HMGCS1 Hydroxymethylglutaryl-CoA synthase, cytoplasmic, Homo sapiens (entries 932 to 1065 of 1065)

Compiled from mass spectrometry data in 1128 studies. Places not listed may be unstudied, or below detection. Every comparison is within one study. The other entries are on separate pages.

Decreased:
- day 9 of differentiation vs day 0 iPSCs — human Ff-I01 iPSCs differentiated into hepatocyte-like cells in 2D culture — 2.6x (n=3)
- day 11 of differentiation vs day 0 iPSCs — human Ff-I01 iPSCs differentiated into hepatocyte-like cells in 2D culture — 2.7x (n=3); this study has 2 more such comparisons
- erdafitinib-resistant vs parental — human JMSU1 bladder cancer cells — 3.4x (n=3)
- pitavastatin (24 h) vs DMSO, in BRAF-inhibitor resistant cells — human K029A melanoma cells — 1.3x (n=3)
- chronic BRAF-inhibitor resistant vs parental, both DMSO-treated — human K029A melanoma cells — 2.9x (n=3)
- PMA vs untreated, in SNORD127-inactivated cells — human K562 cells with SNORD127 gene inactivated — 2.9x (n=3)
- PMA vs untreated, in SNORD98-inactivated cells — human K562 cells with SNORD98 gene inactivated — 2.3x (n=4)
- PMA vs untreated, in SNORD91A-inactivated cells — human K562 cells with SNORD91A gene inactivated — 2.9x (n=4)
- MYLIP knockdown vs non-targeting control — lysosomes isolated by Lyso-IP from human K562 CRISPRi cells (total lysosomal extract) — 8.7x (n=3)
- imatinib vs untreated in K562 — human K562 chronic myeloid leukemia cells and their imatinib-resistant derivative ImR — 1.5x (n=4)
- differentiation day 1 (24 h) vs proliferating myoblasts (day -1) — immortalized human KM155C25 skeletal muscle satellite cells — 1.5x (n=3)
- lymphocyte-rich hepatocellular carcinoma vs adjacent normal tissue — formalin-fixed paraffin-embedded liver tissue from patients with hepatocellular carcinoma — 1.9x (n=13)
- severe alcohol-related hepatitis vs healthy liver — RIPA-soluble protein fraction of human liver tissue — 6.7x (n=11)
- severe alcohol-related hepatitis vs alcohol-related cirrhosis — RIPA-soluble protein fraction of human liver tissue — 4.3x (n=12)
- severe alcohol-related hepatitis vs healthy liver — RIPA-insoluble protein fraction of human liver tissue — 4.5x (n=11)
- severe alcohol-related hepatitis vs alcohol-related cirrhosis — RIPA-insoluble protein fraction of human liver tissue — 2.2x (n=11)
- bicalutamide-resistant vs parental — human LNCaP prostate cancer cells grown as 3D organoids in matrix — 1.7x (n=4)
- LNCaP prostate cancer cells vs benign RWPE-1 cells, both in MEM — human LNCaP prostate cancer cells vs human RWPE-1 benign prostate epithelial cells — 2.1x (n=3)
- compound T (48 h) vs DMSO — human LNCaP cells — 5.8x (n=3)
- Melbourne Medium vs conventional DMEM, both in 2D culture — human MCF-7 breast cancer cells — 1.7x (n=4)
- human plasma-like medium vs conventional DMEM, both in 2D culture — human MCF-7 breast cancer cells — 3.1x (n=4)
- palbociclib (7 days) vs DMSO, serum-free medium for the last 24 h — human MDA-MB-231 breast cancer cells — 1.4x (n=3)
- Melbourne Medium vs conventional DMEM, both in 2D culture — human MDA-MB-231 breast cancer cells — 3.2x (n=4)
- CX-5461 (18 h) vs untreated — human MDA-MB-231 breast cancer cells — 1.8x (n=5)
- BMH-21 (18 h) vs untreated — human MDA-MB-231 breast cancer cells — 2.5x (n=5)
- TR-57 (150 nM, 48 h) vs DMSO vehicle — human MDA-MB-231 triple-negative breast cancer cells — 6.2x (n=11)
- MDA-MB-231 triple-negative breast cancer cells vs non-tumorigenic MCF-10A cells — human MDA-MB-231 breast cancer cells vs human MCF-10A breast epithelial cells — 2x (n=9)
- doxycycline-induced CTTN knockdown vs uninduced — Mel-167 circulating melanoma tumor cell line with doxycycline-inducible CTTN shRNA — 1.6x (n=3)
- talazoparib (50 nM, 48 h) vs DMSO — human MEL202 uveal melanoma cells with SF3B1 R625G mutation — 1.4x (n=3)
- YKL-06-102 (24 h) vs DMSO — human MM.1S multiple myeloma cells — 1.6x (n=2)
- dexamethasone vs solvent control — human MM1.S multiple myeloma cells — 2.6x (n=4)
- dexamethasone plus spironolactone 10 µM vs solvent control — human MM1.S multiple myeloma cells — 3.5x (n=4)
- PMA vs untreated — human MO3.13 oligodendroglial cell line — 1.7x (n=3)
- 100 nM crenolanib vs DMSO control — human MOLM-14 acute myeloid leukemia cells — 2.7x (n=3)
- crenolanib plus HPI-1 combination vs DMSO control — human MOLM-14 acute myeloid leukemia cells — 2.6x (n=3)
- 100 nM crenolanib vs DMSO control — extracellular vesicles secreted by human MOLM-14 acute myeloid leukemia cells — 2.2x (n=3)
- 10 nM crenolanib plus 50 nM HPI-1 vs DMSO control — extracellular vesicles secreted by human MOLM-14 acute myeloid leukemia cells — 2.1x (n=3)
- CAF-induced MDSC vs immature dendritic cells — monocyte-derived myeloid cells from healthy human blood donors — 2x (n=3)
- ALKAL2 with lorlatinib vs ALKAL2 alone, 24 h — human NB1 neuroblastoma cells — 1.8x (n=2)
- IFN-γ (48 h) vs no IFN-γ, both with negative control siRNA — human NCI-H1944 lung adenocarcinoma cells — 1.7x (n=3)
- IFN-γ (48 h) vs no IFN-γ, both with PTP4A1 siRNA — human NCI-H1944 lung adenocarcinoma cells — 1.8x (n=3)
- compound T (48 h) vs DMSO — human NCI-H660 cells — 1.7x (n=3)
- day 120 vs day 40 in hSYN1::dTomato+ neurons — hSYN1::dTomato-positive cells FACS-sorted from telencephalic organoids grown from human H9 dual reporter stem cells — 2.6x (n=3)
- 500 nM brequinar (7 days) vs DMSO — human PaTu-8902 pancreatic cancer cells — 2.2x (n=3)
- 5 uM brequinar (7 days) vs DMSO — human PaTu-8902 pancreatic cancer cells — 3.2x (n=3)
- compound T (48 h) vs DMSO — human PC3 cells — 3.8x (n=3)
- diclofenac (6 h) vs untreated — primary human hepatocytes in culture — 1.6x (n=3)
- interleukin-6 plus diclofenac vs interleukin-6 alone (6 h) — primary human hepatocytes in culture — 1.5x (n=3)
- day 18 vs day 0 of neuronal induction, 2D culture — human ReNcell neural stem cells differentiated into neurons — 1.5x (n=2)
- KSFM vs MEM culture medium in RWPE-1 cells — human RWPE-1 benign prostate epithelial cells — 1.6x (n=3)
- CTCF degradation by IAA (48 h) vs untreated — human SEM B-cell acute lymphoblastic leukemia cells carrying an auxin-inducible degron on CTCF — 1.4x (n=3)
- 10 µM TBBPA vs DMSO (8 days) — in vitro differentiated human SGBS adipocytes — 2.6x (n=4)
- FT671 vs DMSO, undifferentiated — human SH-SY5Y neuroblastoma cells — 1.5x (n=3)
- retinoic acid in 10% FBS for 6 days vs undifferentiated — human SH-SY5Y neuroblastoma cells — 3.3x (n=3)
- retinoic acid then retinoic acid plus TPA in 10% FBS for 6 days vs undifferentiated — human SH-SY5Y neuroblastoma cells — 2.5x (n=3)
- PRDX6 knockout vs wild type — human SNU475 hepatocarcinoma cells — 2.4x (n=4)
- 4 days vs 0 min of differentiation — human pluripotent stem cells differentiating into cerebral organoids — 1.7x (n=4)
- elderly vs young — laser-microdissected substantia nigra of human post-mortem brain — 2.6x (n=7)
- FB23-2 (8 µM, 24 h) vs DMSO — patient-derived SU-DIPGXIII diffuse midline glioma cells — 2.4x (n=3)
- MZ1-resistant vs parental — human SUM159 breast cancer cells — 4.8x (n=4)
- oxaliplatin vs untreated, both with scramble siRNA — human SW620 colorectal cancer cells — quantified only in siScramble (n=3)
- SW620 vs SW480 cells — human SW620 colorectal adenocarcinoma cells vs human SW480 colorectal adenocarcinoma cells — 2x (n=3)
- GPX1 shRNA knockdown vs non-targeting control shRNA — human T-5H-FC#1 myxoid liposarcoma model cells transduced with lentiviral shRNA, grown as adherent monolayer cultures — 2.4x (n=3)
- day 120 vs day 90 — intact dorsal forebrain-enriched telencephalic organoids grown from human H9 embryonic stem cells — 1.4x (n=3)
- PMA-differentiated M0 macrophages vs undifferentiated THP-1 monocytes — PMA-differentiated human THP-1 macrophages vs human THP-1 cells — 3.9x (n=3)
- temozolomide for 3 days vs untreated — human U251 glioblastoma cells under continuous temozolomide treatment — 3.1x (n=5)
- temozolomide for 6 days vs untreated — human U251 glioblastoma cells under continuous temozolomide treatment — 3.2x (n=5)
- temozolomide for 10 days vs untreated — human U251 glioblastoma cells under continuous temozolomide treatment — 2x (n=5)
- temozolomide for 13 days vs untreated — human U251 glioblastoma cells under continuous temozolomide treatment — 2x (n=5)
- TNF plus Smac mimetic plus IDN-6556 (7 h) vs untreated — culture supernatant of human U937 cells — 2.6x (n=4)
- IDN-6556 added to TNF plus Smac mimetic (7 h) — culture supernatant of human U937 cells — 2.2x (n=4)
- prostratin vs untreated — human U937 promonocytic cells — 2x (n=3)
- DON vs untreated — human U937 promonocytic cells — 2.1x (n=3)
- DON plus prostratin vs untreated — human U937 promonocytic cells — 2.2x (n=3)
- TA shRNA knockdown vs no knockdown, both with doxycycline for 9 days — human WaGa Merkel cell carcinoma cells — 2.8x (n=3)
- TA shRNA knockdown vs wild type (10 days) — human WaGa Merkel cell carcinoma cells — 1.7x (n=3)
- aging vs control — human WI-38 fibroblast cells — 4.4x

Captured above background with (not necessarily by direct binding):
- nanoparticle set B enrichment vs no nanoparticles — human cerebrospinal fluid peptides in the flow-through of mixed-mode anion exchange glycopeptide enrichment — quantified only in Nanoparticle B (n=2)
- SH-SZT2 pull-down (starved) vs SH-GFP pull-down — anti-Strep pull-downs from human HEK293 Flp-In T-REx cells inducibly expressing SH-tagged bait — quantified only in SZT2 starved (n=6)
- RAB5C-SAMM50 split-TurboID vs SAMM50 C-terminal half alone, steady state — streptavidin pull-downs of biotinylated proteins from human HEK293 cells expressing split-TurboID constructs — quantified only in RAB5C-SAMM50 split (n=3)
- probe OXS008450 (5 uM) pull-down vs DMSO vehicle — photo-affinity probe pull-downs from human HL-60 cells — 3x (n=3)
- APEX2 biotinylation with H2O2 vs no H2O2 control, both DMSO — APEX2-FLAG-LC3B proximity-labeling pull-downs of autophagosome-enriched fractions from human U2OS cells — 3.2x (n=4)

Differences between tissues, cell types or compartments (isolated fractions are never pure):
- membrane/organelle fraction vs cytosol, resting cells — Homo sapiens CD4+ T cells — 2.7x lower (n=3)
- isolated cerebral vessels vs bulk cortical tissue — cortical brain tissue of healthy adult humans — 5.6x lower (n=4)
- cortical plate vs ventricular zone — microdissected layers of human developing neocortex — 2.5x lower (n=4, technical repeats)
- nucleus vs cytoplasm in mock-infected cells — Homo sapiens cultured cells — 10x lower (n=4)
- cultured fibroblasts vs cultured keratinocytes — Homo sapiens — 5.1x lower (n=5)
- fibroblasts vs embryonic stem cells — Homo sapiens — 3.4x lower (n=3)
- fibroblasts vs iPSCs — Homo sapiens — 6.8x lower (n=3)
- foreskin fibroblasts vs H9 embryonic stem cells — Homo sapiens — 4.2x lower (n=3)
- foreskin fibroblasts vs HS980 embryonic stem cells — Homo sapiens — 4.4x lower (n=3)
- nuclear vs cytoplasmic fraction, mock-infected — Homo sapiens foreskin fibroblasts — 2.7x lower (n=3)
- nuclear fraction vs cytoplasmic fraction — Homo sapiens HEK293F cells — 16x lower (n=4)
- microsomes vs cell lysate — human HEK293T cells expressing cleavable epitope-tagged REEP5 — 1.4x lower (n=3)
- microsomes vs cell lysate — human HEK293T cells expressing cleavable epitope-tagged SEC61b — 1.4x lower (n=3)
- hepatic stellate cells vs hepatocytes — Homo sapiens — 10x lower (n=3)
- HLE cells vs PH5CH hepatocytes — Homo sapiens — 3.4x lower (n=3)
- HT-29 cells vs iPSCs — Homo sapiens — 2.7x lower (n=3)
- Huh-7 Lunet hepatoma cells vs HEK293 cells — Homo sapiens — 8.4x higher (n=4)
- HUVECs vs iPSCs — Homo sapiens — 8.2x lower (n=3)
- hiPS cells vs HEK293 cells, both carrying inducible KRAB-dCas9 — Homo sapiens — 4.5x higher (n=3)
- KURAMOCHI vs OVSAHO cells — Homo sapiens — 1.6x higher (n=6)
- KURAMOCHI vs NIHOVCAR3 cells — Homo sapiens — 4.3x lower (n=6)
- KURAMOCHI vs CAOV3 cells — Homo sapiens — 1.6x lower (n=6)
- CD44-negative GLAST-negative oligodendrocyte-like cells vs CD44-positive GLAST-positive astrocyte-like cells — sorted cells of the IDH1-mutant astrocytoma-derived line LGG275 after growth factor withdrawal — 3.4x lower (n=3)
- MCF-7 vs HEK293 cells — Homo sapiens — 2.7x lower (n=3)
- MoVes vs small EVs — extracellular vesicles from human MDA-MB-231 breast cancer cells — 1.6x lower (n=3)
- nucleus vs whole cell input — human neural stem cells — 3.4x lower (n=4)
- nucleus vs cytosol — human neural stem cells — 4.2x lower (n=4)
- PC3 vs 22RV1 cells, both vehicle controls in full medium — Homo sapiens — 1.9x lower (n=2)
- RKO cells vs iPSCs — Homo sapiens — 10x lower (n=3)

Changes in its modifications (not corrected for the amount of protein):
- K498 acetylation (Q01581): MS-275 (3 µM, 24 h) vs untreated — human HAP1 cells — 1.8x higher (n=3)
- S4 phosphorylation (Q01581): activation for 18 h vs unstimulated — human Jurkat T cells — 1.6x higher (n=3)
- S4 phosphorylation (Q01581): long-term estrogen-deprived (LTED) vs parental, both serum-starved and unstimulated — human MCF7 breast cancer cells — 4.4x higher (n=3)
- S4 phosphorylation (Q01581): MRTX1257 (24 h) vs DMSO — human SW837 colorectal cancer cells — 1.5x lower (n=4)
- S495 phosphorylation (Q01581): hypoxia and glucose deprivation vs normoxia and glucose-replete — human 5637 bladder cancer cells — 6.5x lower (n=3)
- S495 phosphorylation (Q01581): 30 min anti-IgM stimulation vs unstimulated, both with DMSO solvent — human BL-2 Burkitt lymphoma cells — 1.3x lower (n=2)
- S495 phosphorylation (Q01581): orthochromatic stage vs polychromatophilic stage — FACS-sorted erythroid cells from in vitro differentiation of human CD34+ hematopoietic stem and progenitor cells — 7x lower (n=4)
- S495 phosphorylation (Q01581): MRTX1257 (24 h) vs DMSO — human NCI-H358 lung cancer cells — 2.1x lower (n=4)
- S495 phosphorylation (Q01581): Salmonella infection (30 min) vs uninfected — human HCT116 cells — 2x lower (n=3)
- S495 phosphorylation (Q01581): Salmonella infection (2 h) vs uninfected — human HCT116 cells — 2.3x lower (n=3)
- S495 phosphorylation (Q01581): long-term estrogen-deprived (LTED) vs parental, both serum-starved and unstimulated — human MCF7 breast cancer cells — 5.2x higher (n=3)
- S495 phosphorylation (Q01581): vvDD-IL2 vaccinia virus infection vs mock — human PANC-1 pancreatic carcinoma cells — 1.3x lower (n=4)
- S495 phosphorylation (Q01581): copanlisib (24 h) vs vehicle control (24 h) — human pancreatic ductal adenocarcinoma cells — 2x lower (n=3)
- S495 phosphorylation (Q01581): copanlisib plus subasumstat (24 h) vs vehicle control (24 h) — human pancreatic ductal adenocarcinoma cells — 2.2x lower (n=3)
- S495 phosphorylation (Q01581): 4 days vs 0 min of differentiation — human pluripotent stem cells differentiating into cerebral organoids — 1.8x lower (n=4)
- S495 phosphorylation (Q01581): 8 days vs 0 min of differentiation — human pluripotent stem cells differentiating into cerebral organoids — 1.5x lower (n=4)
- S495 phosphorylation (Q01581): LB-100 (4 µM, 12 h) vs untreated — human SW-480 colorectal adenocarcinoma cells — 2.1x higher (n=4)
- S495 phosphorylation (Q01581): MRTX1257 (24 h) vs DMSO — human SW837 colorectal cancer cells — 1.5x lower (n=4)
- S495 phosphorylation (Q01581): hypoxia and glucose deprivation vs normoxia and glucose-replete — human T24 bladder cancer cells — 3.3x lower (n=3)
- S495 phosphorylation (Q01581): 10 µM ALGERNON (72 h) vs untreated — human U251 glioblastoma cells — 3x higher (n=4)
- T465 and/or Y466 and/or T471 phosphorylation (Q01581): long-term estrogen-deprived (LTED) vs parental, both serum-starved and unstimulated — human MCF7 breast cancer cells — 5.2x higher (n=3)
- T476 phosphorylation (Q01581): 30 min anti-IgM stimulation vs unstimulated, both with DMSO solvent — human BL-2 Burkitt lymphoma cells — 1.5x lower (n=2)
- T490 phosphorylation (Q01581): 4 days vs 0 min of differentiation — human pluripotent stem cells differentiating into cerebral organoids — 1.6x lower (n=4)